**lsfA (Antioxidant protein LsfA), Pseudomonas putida [Q88R98]**

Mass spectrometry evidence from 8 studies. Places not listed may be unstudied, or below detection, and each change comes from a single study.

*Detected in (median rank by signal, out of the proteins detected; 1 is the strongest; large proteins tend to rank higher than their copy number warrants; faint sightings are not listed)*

- cultured cells — #420 of 1800 (7 studies, 270 to 570)

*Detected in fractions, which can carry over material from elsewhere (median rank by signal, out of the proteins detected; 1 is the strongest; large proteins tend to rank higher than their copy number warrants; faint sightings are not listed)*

- cultured cells, membranes — #320 of 2400 (1 study)

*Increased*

- engineered Pseudomonas putida KT2440 strain 2162 cells | gacA deletion vs parent strain | 2.2-fold (n=4)
- Pseudomonas putida KT2440 wild-type strain cultures | glucose with acetate vs glucose alone | 1.9-fold (n=3)
- cells of engineered Pseudomonas putida KT2440 strains | high sugar mixture vs glucose minimal medium, evolved strain LSM1 | 2.2-fold (n=4)

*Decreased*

- engineered Pseudomonas putida KT2440 strain 2162 cells | fleQ deletion vs parent strain | 3.7-fold (n=4)
- Pseudomonas putida KT2440 wild-type strain cultures | acetate vs glucose as carbon source | 2.3-fold (n=3)
- Pseudomonas putida KT2440 carrying an empty vector | 1 g/L isoprenol vs no isoprenol | 1.7-fold (n=4)
- genome-reduced Pseudomonas putida KT2440 SEM1.4 cells grown on acetate minimal medium | acetate-evolved clone vs parental strain, both grown in 100 mM acetate | 5.3-fold (n=4)
- genome-reduced Pseudomonas putida KT2440 SEM1.4 cells grown on acetate minimal medium | gacA E197K and fabB L77P double mutant vs parental strain, both grown in 100 mM acetate | 4.6-fold (n=4)